Glycerol kinase 2 (GK2) in Macaca fascicularis

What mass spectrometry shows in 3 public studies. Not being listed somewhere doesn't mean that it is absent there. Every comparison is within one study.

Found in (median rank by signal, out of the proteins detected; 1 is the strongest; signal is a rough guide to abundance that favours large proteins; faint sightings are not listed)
- sperm [#49 of 1500 (1 study)]
- liver [#1700 of 4300 (1 study)]

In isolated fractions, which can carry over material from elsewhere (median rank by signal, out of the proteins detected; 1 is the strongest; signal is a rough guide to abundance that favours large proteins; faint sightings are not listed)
- cerebral cortex, synaptosomes [#2000 of 7900 (1 study)]